TBC1D17 (TBC1 domain family member 17) in Equus caballus [F6UKW4]

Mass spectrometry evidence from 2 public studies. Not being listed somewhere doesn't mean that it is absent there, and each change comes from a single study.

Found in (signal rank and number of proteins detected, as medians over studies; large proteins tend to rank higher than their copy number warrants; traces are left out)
* deep digital flexor tendon	no. 2000 of 3900 (1 study)
* common digital extensor tendon	no. 2100 of 3800 (1 study)
* superficial digital flexor tendon	no. 2500 of 4600 (1 study)
* left atrium	no. 3000 of 4500 (1 study)
* right atrium	no. 3200 of 4800 (1 study)